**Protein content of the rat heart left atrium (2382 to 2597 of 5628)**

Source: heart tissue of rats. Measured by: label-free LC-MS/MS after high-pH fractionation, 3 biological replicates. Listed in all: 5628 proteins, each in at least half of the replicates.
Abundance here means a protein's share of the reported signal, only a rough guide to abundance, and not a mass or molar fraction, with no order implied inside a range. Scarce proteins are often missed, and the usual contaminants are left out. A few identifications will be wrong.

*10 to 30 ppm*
gene	description
Abi3bp	ABI family, member 3 (NESH) binding protein
Acaca	acetyl-CoA carboxylase alpha
Adipoq	adiponectin, C1Q and collagen domain containing
Ahcyl1	adenosylhomocysteinase-like 1
Akap13	A kinase (PRKA) anchor protein 13
Alox12	Polyunsaturated fatty acid lipoxygenase ALOX12
Alpk2	alpha-kinase 2
Ap1s2	adaptor-related protein complex 1, sigma 2 subunit
Arf4	ADP-ribosylation factor 4
Arfgef2	Brefeldin A-inhibited guanine nucleotide-exchange protein 2
Arhgap18	Rho GTPase activating protein 18
Arhgef12	Rho guanine nucleotide exchange factor (GEF) 12
Arih1	ariadne RBR E3 ubiquitin protein ligase 1
Asap2	ArfGAP with SH3 domain, ankyrin repeat and PH domain 2
Atp5g1	ATP synthase, H+ transporting, mitochondrial Fo complex, subunit C1 (subunit 9)
Atp6v0d1	ATPase, H+ transporting, lysosomal V0 subunit D1
Atp8a1	ATPase, aminophospholipid transporter (APLT), class I, type 8A, member 1
Babam2	BRISC and BRCA1-A complex member 2
Bag5l1	BCL2-associated athanogene 5
Bola3	bolA family member 3
Brox	BRO1 domain and CAAX motif containing
C2	complement component 2 (C2), mRNA
Capza1	capping protein (actin filament) muscle Z-line, alpha 1
Cav2	caveolin 2
Cbx3	chromobox homolog 3
Cc2d1b	Coiled-coil and C2 domain-containing protein 1B
Ccar1	cell division cycle and apoptosis regulator 1
Ccdc91	Coiled-coil domain-containing protein 91
Cd163	CD163 molecule
Cd44	Cd44 molecule
Cfd	complement factor D (adipsin)
Cfi	complement factor I
Chchd4	Mitochondrial intermembrane space import and assembly protein 40
Chmp1a	charged multivesicular body protein 1A
Cirbp	Cold-inducible RNA-binding protein
Cog3	component of oligomeric golgi complex 3
Commd3	COMM domain-containing protein 3
Commd9	COMM domain containing 9
Coro7	coronin 7
Cox15	cytochrome c oxidase assembly protein COX15 homolog
Cox20	COX20 cytochrome C oxidase assembly factor
Crppa	D-ribitol-5-phosphate cytidylyltransferase
Csnk1a1	casein kinase 1, alpha 1
Dars2	Aspartate--tRNA ligase, mitochondrial
Dcaf11	DDB1 and CUL4 associated factor 11
Dcakd	Dephospho-CoA kinase domain-containing protein
Dennd4c	DENN/MADD domain containing 4C
Dhodh	dihydroorotate dehydrogenase (quinone)
Diaph1	diaphanous-related formin 1
Dnajb6	DnaJ homolog subfamily B member 6
Efl1	elongation factor Tu GTP binding domain containing 1
Eif2a	eukaryotic translation initiation factor 2A
Eif2b2	eukaryotic translation initiation factor 2B, subunit 2 beta
Enpp3	ectonucleotide pyrophosphatase/phosphodiesterase 3
ENSRNOG00000042051	Glyceraldehyde-3-phosphate dehydrogenase
ENSRNOG00000045730	profilin-2-like
ENSRNOG00000047963	Uncharacterized protein
Exoc3	exocyst complex component 3
Fam136a	Protein FAM136A
Fam98b	family with sequence similarity 98, member B
Fars2	Phenylalanine--tRNA ligase, mitochondrial
Fblim1	filamin binding LIM protein 1
Fbxo40	F-box protein 40
Fbxw5	F-box and WD repeat domain containing 5
Fhod3	formin homology 2 domain containing 3
Fkbp15	FK506 binding protein 15
Fkbp9	Peptidyl-prolyl cis-trans isomerase FKBP9
Fmo3	flavin containing monooxygenase 3
Fryl	FRY-like
Fubp3	far upstream element (FUSE) binding protein 3
Fundc2	FUN14 domain containing 2
Galk2	N-acetylgalactosamine kinase
Gba	glucosidase, beta, acid
Gcom1	myocardial zonula adherens protein
Gdpd1	glycerophosphodiester phosphodiesterase domain containing 1
Gfm2	G elongation factor, mitochondrial 2
Glul	glutamate-ammonia ligase
Gng12	guanine nucleotide binding protein (G protein), gamma 12
Gp5	platelet glycoprotein V-like
Gpcpd1	glycerophosphocholine phosphodiesterase GDE1 homolog (S. cerevisiae)
Gsk3a	glycogen synthase kinase 3 alpha
Gstm5	Glutathione S-transferase Mu 5
H2az1	Histone H2A.Z
Hamp	hepcidin antimicrobial peptide
Hint3	histidine triad nucleotide binding protein 3
Hoga1	4-hydroxy-2-oxoglutarate aldolase 1
Hook3	hook microtubule-tethering protein 3
Hsdl1	hydroxysteroid dehydrogenase like 1
Hspa12a	heat shock protein 12A
Hspa12b	heat shock protein 12B
Hspa13	heat shock protein 70 family, member 13
Icam2	intercellular adhesion molecule 2
Igfbp7	insulin-like growth factor binding protein 7
Igsf1	immunoglobulin superfamily, member 1
Ipo4	importin 4
Klc4	Kinesin light chain 4
Lamp2	Lysosome-associated membrane glycoprotein 2
Lars2	leucyl-tRNA synthetase 2, mitochondrial
Lgals3bp	lectin, galactoside-binding, soluble, 3 binding protein
Lias	Lipoyl synthase, mitochondrial
LOC360919	similar to alpha-fetoprotein
Lrrc10	leucine-rich repeat-containing 10
Lsm2	LSM2 homolog, U6 small nuclear RNA associated (S. cerevisiae)
Lsm6	Sm protein F-like
Lyn	Tyrosine-protein kinase Lyn
Map1s	microtubule-associated protein 1S
Mat2b	methionine adenosyltransferase II, beta
Me2	malic enzyme 2, NAD(+)-dependent, mitochondrial
Mgst3	microsomal glutathione S-transferase 3
Mmaa	methylmalonic aciduria (cobalamin deficiency) cblA type
Mmab	methylmalonic aciduria (cobalamin deficiency) cblB type
Mob1a	MOB kinase activator 1A
mrpl11	mitochondrial ribosomal protein L11
Mrpl13	mitochondrial ribosomal protein L13
Mrpl2	Large ribosomal subunit protein uL2m
Mrpl22	mitochondrial ribosomal protein L22
Mrpl24	Large ribosomal subunit protein uL24m
Mrpl27	mitochondrial ribosomal protein L27
Mrpl28	mitochondrial ribosomal protein L28
Mrpl38	Large ribosomal subunit protein mL38
Mrpl46	Large ribosomal subunit protein mL46
Mrpl49	mitochondrial ribosomal protein L49
mrpl9	mitochondrial ribosomal protein L9
Mrps30	mitochondrial ribosomal protein S30
Msrb2	Methionine-R-sulfoxide reductase B2, mitochondrial
Mtm1	Myotubularin
Mtx1	Metaxin 1
Myadm	myeloid-associated differentiation marker
Myl9	myosin, light chain 9, regulatory
Myof	myoferlin
Narfl	nuclear prelamin A recognition factor-like
Ndufb2	NADH dehydrogenase (ubiquinone) 1 beta subcomplex, 2
Nefm	neurofilament, medium polypeptide
Nek9	NIMA-related kinase 9
Nfic	nuclear factor I/C
Nfkb1	nuclear factor of kappa light polypeptide gene enhancer in B-cells 1
Nherf1	Na(+)/H(+) exchange regulatory cofactor NHE-RF1
Nisch	nischarin
Nme3	NME/NM23 nucleoside diphosphate kinase 3
Nol3	nucleolar protein 3 (apoptosis repressor with CARD domain)
Nup133	nucleoporin 133
Olfml3	olfactomedin-like 3
Osgep	tRNA N6-adenosine threonylcarbamoyltransferase
P4ha1	prolyl 4-hydroxylase, alpha polypeptide I
Pabpn1	poly(A) binding protein, nuclear 1
Palm2	paralemmin 2
Pars2	Probable proline--tRNA ligase, mitochondrial
Pcbd2	pterin 4 alpha carbinolamine dehydratase/dimerization cofactor of hepatocyte nuclear factor 1 alpha (TCF1) 2
Pck2	phosphoenolpyruvate carboxykinase 2 (mitochondrial)
Pf4	Platelet factor 4
Pgam5	phosphoglycerate mutase family member 5
Phospho1	phosphatase, orphan 1
Pigw	phosphatidylinositol glycan anchor biosynthesis, class W
Plekhf1	Pleckstrin homology domain-containing family F member 1
Ppbp	pro-platelet basic protein (chemokine (C-X-C motif) ligand 7)
Ppfibp1	PTPRF interacting protein, binding protein 1 (liprin beta 1)
Ppih	peptidylprolyl isomerase H (cyclophilin H)
Ppm1g	protein phosphatase, Mg2+/Mn2+ dependent, 1G
Ppp2r5e	protein phosphatase 2, regulatory subunit B, epsilon isoform
Ppp6r1	protein phosphatase 6, regulatory subunit 1
Prkca	Protein kinase C alpha type
Prpsap1	phosphoribosyl pyrophosphate synthetase-associated protein 1
Psip1	PC4 and SFRS1 interacting protein 1
Ptgs1	prostaglandin-endoperoxide synthase 1
Ptpn23	protein tyrosine phosphatase, non-receptor type 23
Ptpn6	protein tyrosine phosphatase, non-receptor type 6
PxF	peroxisomal biogenesis factor 19-like
Rab8a	RAB8A, member RAS oncogene family
Raph1	Ras association (RalGDS/AF-6) and pleckstrin homology domains 1
Rbm25l1	RNA binding motif protein 25-like 1
Rdh13	retinol dehydrogenase 13 (all-trans/9-cis)
Renbp	renin binding protein
RGD1566134	alpha-2u globulin PGCL5
Rp2	retinitis pigmentosa 2 homolog (human)
Rpia	ribose 5-phosphate isomerase A
Rps15	Small ribosomal subunit protein uS19
Rps27l	ribosomal protein S27-like
Rrm1	ribonucleotide reductase M1
S100a9	S100 calcium binding protein A9
Sar1b	Small COPII coat GTPase SAR1B
Sephs1	selenophosphate synthetase 1
Serpina10	Protein Z-dependent protease inhibitor
Setd7	SET domain containing (lysine methyltransferase) 7
Slc44a2	solute carrier family 44 (choline transporter), member 2
Snrpa1	U2 small nuclear ribonucleoprotein polypeptide A-like
Snrpf	small nuclear ribonucleoprotein polypeptide F
Snx9	sorting nexin 9
Sort1	sortilin 1
Srrt	serrate RNA effector molecule homolog (Arabidopsis)
Stam2	signal transducing adaptor molecule (SH3 domain and ITAM motif) 2
Stim1	stromal interaction molecule 1
Stx4	syntaxin 4
Tanc1	tetratricopeptide repeat, ankyrin repeat and coiled-coil containing 1
Tapbp	TAP binding protein (tapasin)
Tatdn3	TatD DNase domain containing 3
Tep1	telomerase associated protein 1
Them4	Acyl-coenzyme A thioesterase THEM4
Tkfc	Triokinase/FMN cyclase
Tmed2	Transmembrane emp24 domain-containing protein 2
Tmem11	Transmembrane protein 11, mitochondrial
Tmx2	Thioredoxin-related transmembrane protein 2
Trak1	trafficking protein, kinesin binding 1
Trappc12	trafficking protein particle complex 12
Trappc6b	trafficking protein particle complex 6B
Trdn	triadin
Trim32	tripartite motif-containing 32
U2af1	U2 small nuclear RNA auxiliary factor 1
Ube2i	ubiquitin-conjugating enzyme E2I
Ubxn4	UBX domain protein 4
Uchl5	ubiquitin carboxyl-terminal hydrolase L5
Uqcc2	ubiquinol-cytochrome c reductase complex assembly factor 2
Usp4	ubiquitin specific peptidase 4 (proto-oncogene)
Vldlr	very low density lipoprotein receptor
Wnk1	Serine/threonine-protein kinase WNK1
Ythdf3	YTH domain family, member 3
Zc3h15	Zinc finger CCCH domain-containing protein 15